## MAP kinase kinase (mek-1), Neurospora crassa

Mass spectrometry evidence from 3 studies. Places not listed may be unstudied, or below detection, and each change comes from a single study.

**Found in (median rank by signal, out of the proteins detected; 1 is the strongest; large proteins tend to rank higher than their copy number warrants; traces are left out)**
  mycelium | #1000 of 3600 (1 study)
  cultured cells | #1300 of 3200 (2 studies, 1000 to 1600)
  conidia | #2400 of 3600 (1 study)